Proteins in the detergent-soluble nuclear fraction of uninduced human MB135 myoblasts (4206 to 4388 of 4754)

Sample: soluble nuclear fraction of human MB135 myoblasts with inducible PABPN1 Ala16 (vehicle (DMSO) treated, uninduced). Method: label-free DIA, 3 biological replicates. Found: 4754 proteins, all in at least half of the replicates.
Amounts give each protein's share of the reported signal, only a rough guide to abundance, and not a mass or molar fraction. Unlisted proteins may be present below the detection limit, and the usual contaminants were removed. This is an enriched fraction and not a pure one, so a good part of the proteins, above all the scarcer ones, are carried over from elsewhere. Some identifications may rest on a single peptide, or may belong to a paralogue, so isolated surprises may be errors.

rank	gene	abundance (ppm)	detected in	annotated in
4206	MORC3	4	2/3	nucleus and nucleoplasm
4207	CEP97	4	3/3	cytoplasm and cytoskeleton
4208	BAK1	4	2/3	mitochondrion
4209	ZBTB21	4	3/3	nucleus
4210	PINX1	4	3/3	nucleus and nucleolus
4211	TST	4	2/3	mitochondrion
4212	CTTNBP2NL	4	3/3	cell projection and lamellipodium
4213	CARS2	4	2/3	mitochondrion
4214	UBXN4	4	3/3	endoplasmic reticulum and nucleus
4215	PAPSS2	4	2/3	
4216	GPATCH8	4	3/3	
4217	CPEB4	4	3/3	cytoplasm and cell projection
4218	BRI3	4	3/3	lysosome and cytoplasm
4219	TUBB4B/TUBB2A	4	2/3	cytoplasm and cytoskeleton
4220	ENPP1	4	3/3	cell membrane and basolateral cell membrane
4221	DNM1	4	2/3	cell membrane and membrane
4222	RNF126	4	2/3	cytoplasm and nucleus
4223	TMEM165	4	3/3	Golgi
4224	BOK	4	3/3	mitochondrion and endoplasmic reticulum
4225	AARS2	4	3/3	mitochondrion
4226	BCL7A/BCL7B	3.9	3/3	
4227	GFUS	3.9	2/3	
4228	SLC30A9	3.9	2/3	mitochondrion and nucleus
4229	PPP4R3B/PPP4R3A	3.9	2/3	cytoplasm and cytoskeleton
4230	GET4	3.9	3/3	cytoplasm and cytosol
4231	MYO10	3.9	3/3	cytoplasm and cytosol
4232	NFAT5	3.9	3/3	nucleus and cytoplasm
4233	SSPN	3.9	3/3	cell membrane and sarcolemma
4234	NOTCH2	3.9	3/3	cell membrane and nucleus
4235	MRPL39	3.9	2/3	mitochondrion
4236	EGLN1	3.9	2/3	cytoplasm and nucleus
4237	NAA35	3.9	3/3	cytoplasm
4238	ZNF609	3.9	3/3	nucleus
4239	CCM2	3.9	2/3	cytoplasm
4240	DEGS1	3.9	3/3	mitochondrion and endoplasmic reticulum
4241	XRCC4	3.9	3/3	nucleus and chromosome
4242	MRPL13	3.9	2/3	mitochondrion
4243	BCAS3	3.9	2/3	nucleus and cytoplasm
4244	SMARCAL1	3.9	3/3	nucleus
4245	IFT25	3.9	2/3	cell projection and cilium
4246	SP2	3.9	2/3	nucleus
4247	ELOVL1	3.8	2/3	endoplasmic reticulum
4248	KAT5	3.8	3/3	nucleus and chromosome
4249	CP	3.8	2/3	secreted
4250	UQCC5	3.8	3/3	mitochondrion
4251	RTF1	3.8	2/3	nucleus and nucleoplasm
4252	ZNF281	3.8	2/3	nucleus
4253	PSEN1	3.8	2/3	endoplasmic reticulum and Golgi
4254	CBX2	3.8	3/3	nucleus and chromosome
4255	PTGR3	3.8	3/3	peroxisome
4256	LACTB2	3.8	3/3	mitochondrion
4257	MTARC1/MTARC2	3.8	3/3	mitochondrion and membrane
4258	MRPL16	3.8	3/3	mitochondrion
4259	SLC1A4	3.8	2/3	membrane and melanosome
4260	BCOR	3.8	3/3	nucleus
4261	SLC12A9	3.7	3/3	cell membrane and lysosome
4262	SBF1	3.7	3/3	cytoplasm and perinuclear region
4263	RHBDF1	3.7	2/3	endoplasmic reticulum and Golgi
4264	RTN1	3.7	3/3	endoplasmic reticulum and Golgi
4265	FAHD1	3.7	2/3	mitochondrion and cytoplasm
4266	SCYL2	3.7	3/3	cytoplasmic vesicle and clathrin-coated vesicle
4267	SMAD4	3.7	3/3	cytoplasm and nucleus
4268	AAMP	3.7	2/3	cell membrane and cytoplasm
4269	PLCD1	3.7	3/3	
4270	ARHGAP5	3.7	3/3	cytoplasm and cell membrane
4271	SLC25A22	3.7	2/3	mitochondrion
4272	TSEN34	3.7	3/3	nucleus and nucleolus
4273	ZGLP1	3.7	2/3	nucleus
4274	HEG1	3.7	3/3	cell membrane and cell junction
4275	YIPF6	3.7	2/3	Golgi
4276	NIPSNAP2	3.7	2/3	mitochondrion
4277	BBX	3.7	2/3	nucleus
4278	RAB3GAP2	3.7	3/3	cytoplasm and endoplasmic reticulum
4279	TCP11L1	3.7	2/3	
4280	DCAF8	3.7	3/3	nucleus and cytoplasm
4281	IAH1	3.7	3/3	
4282	STK38	3.6	3/3	nucleus and cytoplasm
4283	ATP11C	3.6	3/3	cell membrane and endoplasmic reticulum
4284	OSBPL11/OSBPL10	3.6	3/3	late endosome membrane and Golgi
4285	TAOK2	3.6	2/3	cytoplasmic vesicle membrane and cytoplasm
4286	RDH13	3.6	3/3	mitochondrion
4287	TMEM123	3.6	3/3	membrane
4288	ISOC2	3.6	3/3	cytoplasm and nucleus
4289	SMG8	3.6	2/3	
4290	DCK	3.6	2/3	nucleus
4291	NFU1	3.6	3/3	mitochondrion and cytoplasm
4292	PKN1	3.6	2/3	cytoplasm and nucleus
4293	CEP68	3.6	2/3	cytoplasm and cytoskeleton
4294	TBCE	3.6	2/3	cytoplasm and cytoskeleton
4295	MINPP1	3.6	3/3	endoplasmic reticulum and secreted
4296	MUL1	3.6	3/3	mitochondrion and peroxisome
4297	MRPS25	3.5	2/3	mitochondrion
4298	WAC	3.5	2/3	nucleus
4299	VPS35L	3.5	2/3	membrane and endosome
4300	RP2	3.5	3/3	cell membrane and cell projection
4301	CDON	3.5	3/3	cell membrane
4302	CCNYL1/CCNY	3.5	3/3	cell membrane
4303	AARSD1	3.5	3/3	cytoplasm
4304	GALNT1	3.5	2/3	Golgi and secreted
4305	RGS19	3.5	3/3	membrane
4306	POLG	3.5	3/3	mitochondrion
4307	NPR3	3.5	3/3	cell membrane
4308	MZT2B	3.5	3/3	cytoplasm and cytoskeleton
4309	ATP5IF1	3.5	3/3	mitochondrion
4310	ARHGAP24	3.5	3/3	cytoplasm and cytoskeleton
4311	DCUN1D1	3.5	2/3	nucleus and cytoplasm
4312	NSUN5	3.4	2/3	nucleus and nucleolus
4313	STXBP6	3.4	2/3	cytoplasm and membrane
4314	HSD3B7	3.4	3/3	endoplasmic reticulum
4315	TMEM230	3.4	2/3	membrane and Golgi
4316	PRUNE2	3.4	3/3	cytoplasm
4317	RHOG	3.4	2/3	cell membrane
4318	CCNT2	3.4	3/3	cytoplasm and perinuclear region
4319	CKLF	3.4	2/3	secreted and membrane
4320	HMGN3	3.4	2/3	nucleus
4321	MRPS31	3.4	2/3	mitochondrion
4322	COL4A1	3.4	3/3	secreted and extracellular space
4323	ADPRH	3.4	3/3	
4324	HIF1A	3.4	3/3	cytoplasm and nucleus
4325	RPAP1	3.4	3/3	nucleus
4326	DGKA	3.4	2/3	cytoplasm and cytosol
4327	GPX7	3.4	2/3	secreted
4328	DERPC	3.4	2/3	nucleus
4329	CHPF2	3.4	3/3	Golgi
4330	VPS33A	3.4	2/3	cytoplasmic vesicle and late endosome membrane
4331	TMEM104	3.4	2/3	membrane
4332	MORC2	3.4	3/3	nucleus and cytoplasm
4333	GRK2	3.4	3/3	cytoplasm and cell membrane
4334	FOCAD	3.4	2/3	cell junction and focal adhesion
4335	ATL2	3.3	3/3	endoplasmic reticulum
4336	SLC30A6	3.3	3/3	Golgi
4337	CHTF18	3.3	3/3	nucleus
4338	ANKRD11	3.3	3/3	nucleus
4339	MICAL3	3.3	2/3	cytoplasm and cell cortex
4340	MRPL1	3.3	3/3	mitochondrion
4341	GLRX5	3.3	2/3	mitochondrion
4342	HEATR3	3.3	3/3	
4343	MRPS5	3.3	3/3	mitochondrion
4344	EPN2	3.3	3/3	cytoplasm and cytoplasmic vesicle
4345	NT5C2	3.3	3/3	cytoplasm and cytosol
4346	EPC2	3.3	3/3	nucleus
4347	CLIP1	3.3	3/3	cytoplasm and cytoskeleton
4348	AGL	3.3	3/3	cytoplasm
4349	CDK6	3.3	3/3	cytoplasm and nucleus
4350	MPDZ	3.3	3/3	cell membrane and apical cell membrane
4351	CPQ	3.3	3/3	endoplasmic reticulum and Golgi
4352	RABL6	3.3	2/3	cytoplasm and nucleus
4353	ANKRD28	3.3	3/3	nucleus and nucleoplasm
4354	LAMTOR5	3.2	2/3	lysosome and cytoplasm
4355	ARHGEF28	3.2	3/3	cytoplasm and cell membrane
4356	RERG	3.2	3/3	cytoplasm
4357	DHX40	3.2	3/3	
4358	BAD	3.2	3/3	mitochondrion and cytoplasm
4359	CENPQ	3.2	2/3	nucleus and chromosome
4360	HMOX2	3.2	2/3	microsome membrane and endoplasmic reticulum
4361	RUFY1	3.2	2/3	early endosome membrane
4362	ODF2	3.2	3/3	cytoplasm and cytoskeleton
4363	STX18	3.2	3/3	endoplasmic reticulum and Golgi
4364	ALDOB	3.2	2/3	cytoplasm and cytosol
4365	CNRIP1	3.2	3/3	
4366	GNPAT	3.1	3/3	peroxisome
4367	USP15	3.1	3/3	cytoplasm and nucleus
4368	SH2B3	3.1	2/3	
4369	RASSF4	3.1	2/3	
4370	SPECC1	3.1	2/3	nucleus and membrane
4371	ACYP2	3.1	3/3	
4372	FRMD6	3.1	3/3	cytoplasm and cell membrane
4373	ACY1	3.1	2/3	cytoplasm
4374	RSPRY1	3.1	3/3	secreted
4375	ARMC1	3.1	2/3	cytoplasm and mitochondrion
4376	MKLN1	3.1	2/3	cytoplasm and cytosol
4377	CDC42BPA	3	2/3	cytoplasm and cell projection
4378	NPC2	3	3/3	secreted and endoplasmic reticulum
4379	TBRG4	3	3/3	mitochondrion
4380	LRRC8A	3	3/3	cell membrane and lysosome
4381	ALG9	3	2/3	endoplasmic reticulum
4382	STEEP1	3	3/3	cytoplasm and endoplasmic reticulum
4383	THAP11	3	3/3	nucleus and cytoplasm
4384	PLA2G15	3	2/3	lysosome and secreted
4385	SCN5A	3	3/3	cell membrane and cytoplasm
4386	ASPM	3	3/3	cytoplasm and cytoskeleton
4387	CRTC3	3	3/3	nucleus and cytoplasm
4388	PHAX	3	2/3	nucleus and nucleoplasm